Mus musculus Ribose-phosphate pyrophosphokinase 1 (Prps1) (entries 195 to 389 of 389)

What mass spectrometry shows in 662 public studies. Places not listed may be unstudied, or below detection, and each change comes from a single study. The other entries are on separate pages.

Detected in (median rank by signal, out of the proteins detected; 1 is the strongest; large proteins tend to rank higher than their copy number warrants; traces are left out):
• colon epithelial cells [no. 1600 of 4700 (5 studies, 1300 to 2800)]
• alveolar type 2 cells [no. 1400 of 3700 (1 study)]
• sublingual gland [no. 1500 of 3900 (1 study)]
• diaphragm [no. 1900 of 6100 (1 study)]
• B cells [no. 1700 of 4700 (2 studies, 1400 to 1900)]
• gonadal adipose tissue [no. 1900 of 6400 (1 study)]
• submandibular gland [no. 1500 of 3900 (1 study)]
• hematopoietic stem cells [no. 890 of 1400 (2 studies, 740 to 1000)]
• lens [no. 1400 of 3100 (2 studies, 1100 to 1700)]
• Th2 cells [no. 2100 of 7200 (1 study)]
• cardiomyocytes [no. 1800 of 5500 (3 studies, 620 to 3200)]
• CGR8 cells [no. 1900 of 6000 (1 study)]
• brown adipose tissue [no. 1900 of 5600 (6 studies, 1500 to 2600)]
• saliva [no. 1300 of 2700 (1 study)]
• Paneth cells [no. 1700 of 4600 (1 study)]
• LSK hematopoietic stem and progenitor cells [no. 970 of 1500 (1 study)]
• colon [no. 1500 of 3700 (10 studies, middle half 1100 to 1800)]
• kidney tubules [no. 2000 of 6100 (2 studies, 1800 to 2100)]
• hippocampal slice culture [no. 1100 of 1700 (1 study)]
• Hoxb8-derived macrophages [no. 1700 of 4300 (1 study)]
• heart [no. 1700 of 4200 (22 studies, middle half 1400 to 2000)]
• 3T3-L1 adipocytes [no. 1400 of 3000 (1 study)]
• bone marrow monocytes [no. 1700 of 4100 (1 study)]
• jejunum [no. 1900 of 5400 (3 studies, 1400 to 2100)]
• stomach [no. 2400 of 8000 (2 studies, 2200 to 2500)]
• kidney (Mus musculus with Mouse kidney parvovirus) [no. 1200 of 2100 (1 study)]
• cortical GFP-negative cells [no. 1800 of 4700 (1 study)]
• cortical cultures (Mus musculus with Human alphaherpesvirus 1) [no. 1700 of 4100 (1 study)]
• Paneth cells (Mus musculus with Salmonella enterica) [no. 1800 of 4600 (1 study)]
• LM3 cells [no. 2100 of 5800 (1 study)]
• embryo head [no. 2300 of 7400 (1 study)]
• granulosa cells [no. 1600 of 3200 (1 study)]
• tendon [no. 1700 of 3600 (1 study)]
• muscle-tendon junction [no. 1600 of 3400 (1 study)]
• spinal cord neural stem cells [no. 2000 of 5400 (1 study)]
• colon absorptive progenitor cells [no. 1100 of 1600 (1 study)]
• Hoxb8-derived neutrophils [no. 1800 of 3900 (1 study)]
• back skin [no. 1700 of 3600 (1 study)]
• forepaw [no. 1700 of 3500 (1 study)]
• peripheral nerve [no. 1500 of 2900 (1 study)]
• cultured microglia [no. 2400 of 7000 (1 study)]
• brain endothelial cells [no. 2000 of 4900 (4 studies, 1400 to 3000)]
• dorsal root ganglion macrophages [no. 1200 of 1900 (1 study)]
• peritoneal macrophages [no. 2400 of 6800 (1 study)]
• preosteoclasts [no. 2200 of 5600 (1 study)]
• astrocytes [no. 2400 of 6800 (2 studies, 1900 to 3000)]
• alveolar macrophages [no. 1900 of 4000 (1 study)]
• primary hepatocytes [no. 2100 of 4900 (2 studies, 1200 to 2900)]
• forebrain [no. 2000 of 4700 (2 studies, 580 to 3500)]
• splenic red pulp macrophages [no. 2400 of 6400 (1 study)]
• podocytes [no. 1800 of 3500 (1 study)]
• cortical cultures [no. 2000 of 4200 (1 study)]
• muscle stem cells [no. 2300 of 5900 (2 studies)]
• pulmonary artery smooth muscle cells [no. 1400 of 2200 (1 study)]
• aorta [no. 2000 of 4400 (3 studies, 1800 to 2200)]
• reprogrammed hepatocytes [no. 1900 of 3800 (1 study)]
• intestinal epithelial cells [no. 2700 of 7300 (1 study)]
• liver endothelial cells [no. 2000 of 4100 (1 study)]
• B16-F10 cells [no. 2700 of 7400 (1 study)]
• Purkinje cells [no. 1700 of 2600 (1 study)]
• superior mesenteric artery [no. 1700 of 2400 (1 study)]
• blood plasma [no. 1700 of 2400 (1 study)]
• mesangial cells [no. 2000 of 3500 (1 study)]
• hepatoma cells [no. 3200 of 8600 (1 study)]
• late 2-cell embryo [no. 2600 of 5200 (2 studies, 2400 to 2800)]
• liver-recruited macrophages [no. 2500 of 4600 (1 study)]
• C2C12 myotubes [no. 2300 of 3800 (3 studies, 880 to 4000)]
• glomerular endothelial cells [no. 2400 of 4000 (1 study)]
• osteoclasts [no. 2200 of 3400 (1 study)]
• kidney medullary cells [no. 2600 of 4200 (1 study)]
• spinal cord stem cell cultures [no. 2800 of 4900 (1 study)]
• intestine [no. 3700 of 7800 (2 studies, 3000 to 4300)]
• mast cells [no. 3600 of 6600 (1 study)]
• large intestine [no. 5000 of 7300 (1 study)]

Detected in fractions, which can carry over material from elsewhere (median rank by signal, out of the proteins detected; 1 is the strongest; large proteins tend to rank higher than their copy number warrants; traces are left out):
• MIN6 cells, extracellular vesicles [no. 87 of 1100 (1 study)]
• retina, membranes [no. 220 of 4200 (1 study)]
• neocortex, 80S ribosomes [no. 170 of 2200 (1 study)]
• gonadal white adipocytes, culture medium [no. 310 of 6900 (1 study)]
• leptotene/zygotene spermatocytes, chromatin [no. 200 of 1700 (1 study)]
• hippocampus, cytosol [no. 450 of 7800 (1 study)]
• embryonic stem cells, nucleus [no. 350 of 4200 (1 study)]
• mesothelial cells, cytosol [no. 360 of 4200 (1 study)]
• retina photoreceptor segments, photoreceptor segments [no. 310 of 3000 (1 study)]
• embryonic stem cells, cytosol [no. 370 of 3300 (1 study)]
• cerebral cortex, cytosol [no. 610 of 8200 (1 study)]
• bone marrow, cytoplasm [no. 640 of 7300 (1 study)]
• inferior colliculus, synaptosome-enriched P2 fraction [no. 520 of 4700 (1 study)]
• neocortex, polysomes [no. 340 of 2000 (1 study)]
• retina outer nuclear layer, outer nuclear layer [no. 460 of 3200 (1 study)]
• striatum, synaptosomes [no. 740 of 7800 (1 study)]
• gastrocnemius muscle, soluble fraction [no. 550 of 4300 (1 study)]
• liver, membranes [no. 520 of 3500 (1 study)]
• MC3T3-E1 cells, matrix vesicles [no. 380 of 1600 (1 study)]
• E0771 LM2 cells, plasma membrane [no. 560 of 3300 (1 study)]
• lung, extracellular vesicles [no. 550 of 2600 (1 study)]
• T-cell blasts, exosomes [no. 640 of 3500 (1 study)]
• stem cells, chromatin [no. 720 of 4300 (1 study)]
• skeletal muscle, cytosol [no. 440 of 1500 (1 study)]
• heart left ventricle, soluble fraction [no. 860 of 5500 (1 study)]
• liver, nuclear extract [no. 940 of 6500 (1 study)]
• GT1-7 cells, light organelle pellet [no. 710 of 3500 (1 study)]
• cerebral cortex, synaptosomes [no. 1100 of 8100 (1 study)]
• embryonic fibroblasts, cytoplasm [no. 570 of 2000 (1 study)]
• brain, extracellular vesicles [no. 830 of 3700 (1 study)]
• small intestinal epithelial cells, cytosol [no. 960 of 4900 (1 study)]
• brain, pericentric heterochromatin [no. 740 of 2800 (1 study)]
• GT1-7 cells, mitochondria [no. 820 of 3400 (1 study)]
• C2C12 cells, cytoplasm [no. 1200 of 6900 (1 study)]
• brain, synaptoneurosomes [no. 960 of 4300 (1 study)]
• embryonic stem cells, nuclear extract [no. 770 of 2700 (1 study)]
• mesothelial cells, membranes [no. 1100 of 6000 (1 study)]
• T-cell blasts, T-cell immunological synaptosomes [no. 860 of 3300 (1 study)]
• brain, nucleus [no. 840 of 3100 (1 study)]
• brain, membranes [no. 1000 of 4600 (1 study)]
• lung, nuclear extract [no. 1300 of 7400 (1 study)]
• hippocampus, synaptosomes [no. 1300 of 6600 (2 studies, 1200 to 1400)]
• skeletal muscle, soluble fraction [no. 880 of 3100 (1 study)]
• synaptosomes [no. 880 of 3000 (1 study)]
• liver, post-nuclear supernatant [no. 1100 of 3800 (1 study)]
• pluripotent stem cells, chromatin [no. 1300 of 5600 (1 study)]
• liver, cytoplasm [no. 1500 of 6600 (1 study)]
• small intestinal epithelial cells, membranes [no. 1500 of 6400 (1 study)]
• kidney, nuclear extract [no. 1800 of 7200 (1 study)]
• bone marrow, membranes [no. 2100 of 8500 (1 study)]

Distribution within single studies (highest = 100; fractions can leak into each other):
• morula 100, blastocyst 86, 8-cell embryo 43, 4-cell embryo 35
• thymus 100, spleen 62, lung 10, kidney 8
• morula 100, 8-cell embryo 77, blastocyst 58, 4-cell embryo 40, down to MII oocytes 4
• BV-2 cells 100, microglia 37, cultured microglia 17
• subcutaneous white adipose tissue 100, gonadal adipose tissue 83, skeletal muscle 69, brain 60, down to heart 17
• fractions of neural stem cells: cytosol 100, whole 53, nucleus 10
• fractions of 4T1 cells: 2800 g pellet 100, large extracellular vesicles 98, blebbisomes 45, small extracellular vesicles 41, down to motile vesicles 7

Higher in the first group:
• 4-cell embryo vs late 2-cell embryo — mouse oocytes and preimplantation embryos — 1.9x (n=3)
• 8-cell embryo vs 4-cell embryo — mouse oocytes and preimplantation embryos — 1.9x (n=3)
• trametinib plus nintedanib (3 days) vs untreated — secreted proteins in concentrated culture supernatant of mouse 9091 pancreatic cancer cells — 1.7x (n=3)
• rapamycin vs no rapamycin, both with anti-IgM + anti-CD40 + IL-4 — primary B cells from mouse lymph nodes, activated in culture — 1.7x (n=3)
• mTOR inhibitor (2 days) vs normal E4.5 — single pre-implantation mouse embryos — 1.5x (n=5)
• mTOR inhibitor (5 days) vs normal E4.5 — single pre-implantation mouse embryos — 1.7x (n=4)
• CD3/CD28 stimulation for 48 h vs not stimulated, Foxk1 knockout — CD8+ T cells from wild-type mice — 1.6x (n=4)
• DSS colitis day 80 vs healthy — decellularized extracellular matrix of colon from mice — 4.1x (n=5)
• day 3 vs day 0 of reprogramming, wild-type — mouse embryonic fibroblasts and early iPSC colonies during reprogramming with Yamanaka factors — 2.2x (n=3)
• day 3 vs day 0 of reprogramming, CYLD-deficient — mouse embryonic fibroblasts and early iPSC colonies during reprogramming with Yamanaka factors — 1.6x (n=3)
• AAV wild-type Rbm20 vs PBS, in wild-type mice — hearts of mice — 1.6x (n=4)
• Rbm20-R636Q homozygous (DCM) vs wild type, both given PBS — hearts of mice — 2.1x (n=4)
• Alpk3 W1538X mutant (control AAV9) vs wild type — hearts of adult C57BL/6J mice — 4.1x (n=5)
• Rbm20 P635L knock-in vs wild type — NP-40 soluble fraction of left ventricles of 14-17 week old mice — 1.4x (n=6)
• Rbm20 R636Q knock-in vs wild type — NP-40 soluble fraction of left ventricles of 14-17 week old mice — 1.5x (n=6)
• Rbm20 knockout vs wild type — NP-40 soluble fraction of left ventricles of 14-17 week old mice — 1.4x (n=4)
• late 2-cell embryo vs late 1-cell embryo — mouse oocytes and preimplantation embryos — 3.7x (n=3)
• 4 weeks vs 1 week of age — liver of C57BL/6J mice — 1.9x (n=10)
• morula vs 8-cell embryo — mouse oocytes and pre-implantation embryos, zona pellucida removed — 2.3x (n=2)
• valinomycin with oleic acid vs valinomycin alone — mouse NIH-3T3 fibroblasts — quantified only in Valinomycin + oleic acid (n=3)
• 24 h 2D culture of primary hepatocytes vs whole liver — primary hepatocytes isolated from liver of adult male C57BL/6NTac mice and 2D-cultured vs liver of adult male C57BL/6NTac mice — 1.7x (n=8)
• Ddx41 KI/KI knock-in vs wild type — retina of mice — 1.5x (n=3)
• high-fat diet vs control diet — subcutaneous white adipose tissue of adult male C57BL/6 mice — 3.2x (n=6)
• high-fat diet in low responders vs control diet — subcutaneous white adipose tissue of adult male C57BL/6 mice — 1.7x (n=5)
• high-fat diet vs control diet — visceral white adipose tissue of adult male C57BL/6 mice — 3.9x (n=6)
• high-fat diet in low responders vs control diet — visceral white adipose tissue of adult male C57BL/6 mice — 2.2x (n=6)

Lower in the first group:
• FOXO inhibitor vs none, both under mTOR inhibitor for 5 days — single pre-implantation mouse embryos — 1.5x (n=4)
• wild-type C. rodentium-attached cells (6 dpi) vs uninfected — EpCAM+ colonic epithelial cells sorted from distal colon of C57BL/6 mice — 1.7x (n=3)
• CRM12 C. rodentium-attached cells (6 dpi) vs uninfected — EpCAM+ colonic epithelial cells sorted from distal colon of C57BL/6 mice — 1.9x (n=3)
• C. rodentium-attached vs non-attached cells, wild-type infection at 6 dpi — EpCAM+ colonic epithelial cells sorted from distal colon of C57BL/6 mice — 1.3x (n=3)
• C. rodentium-attached vs non-attached cells, CRM12 infection at 6 dpi — EpCAM+ colonic epithelial cells sorted from distal colon of C57BL/6 mice — 1.4x (n=3)
• XO vs XX wild type — female 1.8 XX mouse embryonic stem cells — 1.5x (n=6)
• RAPIDASH eluate vs sucrose cushion pellet — ribosome-associated proteins enriched by RAPIDASH from mouse E14 embryonic stem cells vs ribosome-containing sucrose cushion pellet from mouse E14 embryonic stem cells — 1.6x (n=3)
• 120 h vs 0 h — mouse embryonic stem cell-derived gastruloids — 1.5x (n=3)
• medium from Atg7 knockout adipocytes vs medium from wild type adipocytes, both on high-fat diet — medium conditioned for 24 h by gonadal white adipose tissue adipocytes from high-fat-diet-fed mice — 4.2x (n=4)
• day 4 neutrophils vs day 0 progenitors, control cells — neutrophils differentiated from mouse Hoxb8 cells for 4 days vs mouse Hoxb8 cell-derived progenitors, before differentiation — 2.2x (n=3)
• liver-specific Lonp1 knockout vs wild type — liver of mice — 2x (n=3)
• osmotic stress (sucrose 450 mosm/L, 24 h) vs control medium, both mock transfected — mouse embryonic fibroblast (MEF) cells — 1.6x (n=5)
• valinomycin vs vehicle — mouse NIH-3T3 fibroblasts — quantified only in DMSO control (n=3)
• postnatal day 10 vs day 5 — oocytes isolated from mouse ovaries — 1.7x (n=6)
• voluntary wheel running vs sedentary, female mice at ZT16 — quadriceps muscle of young mice — 1.7x (n=3)
• cold (5 °C) vs thermoneutral (30 °C), 3 weeks — subcutaneous white adipose tissue of male C57BL/6J mice — 1.7x (n=5)
• exercise training vs sedentary — triceps muscle of mice — 1.5x (n=5)

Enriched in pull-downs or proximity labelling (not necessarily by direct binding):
• B2 SINE 5' fragment RNA pull-down vs biotin-only pull-down — sciatic nerve axoplasm of mice, pulled down with biotinylated RNA — 5.4x (n=3)
• B2 SINE 3' fragment RNA pull-down vs biotin-only pull-down — sciatic nerve axoplasm of mice, pulled down with biotinylated RNA — 5.7x (n=3)
• APEX2 labeling vs APEX2-negative control — streptavidin pull-downs from ventral midbrain of adult mice with APEX2 expressed in dopaminergic neurons — 3.9x (n=4)

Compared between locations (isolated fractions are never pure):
• MoVes vs small EVs — extracellular vesicles from mouse 4T1 breast cancer cells — 4.9x lower (n=3)
• MoVes vs large EVs — extracellular vesicles from mouse 4T1 breast cancer cells — 15x lower (n=3)
• isolated brain endothelial cells vs full brain tissue — Mus musculus — 2.9x lower (n=4)
• GFP-positive interneurons vs GFP-negative cells, both sham — Mus musculus — 1.7x lower (n=6)
• kidney vs brain — Mus musculus — 1.6x lower (n=2)
• kidney vs liver, ZT4 — Mus musculus nuclear extract — 2.5x lower (n=3)
• kidney vs liver, ZT7 — Mus musculus nuclear extract — 3.2x lower (n=3)
• left atrium vs left ventricle — heart tissue of mice — 1.5x higher (n=3)
• lung vs liver, ZT7 — Mus musculus nuclear extract — 2.1x lower (n=3)
• lung vs liver, ZT10 — Mus musculus nuclear extract — 2.8x lower (n=3)
• nucleus vs whole cell input — mouse neural stem cells — 5.2x lower (n=4)
• nucleus vs cytosol — mouse neural stem cells — 9.8x lower (n=4)
• podocytes vs endothelial cells — Mus musculus — 1.7x higher (n=5)
• outer nuclear layer vs photoreceptor segments, in control mice — Mus musculus — 1.8x lower (n=6)
• right atrium vs right ventricle — heart tissue of mice — 1.6x higher (n=3)
• epithelial cell-enriched fraction vs whole jejunum tissue — Mus musculus — 1.6x lower (n=9)
• TIS vs parental cell lysate — Mus musculus T-cell blasts — 2.4x lower (n=3)
• TIS vs parental cell lysate — Mus musculus T-cell blasts — 1.8x lower (n=3)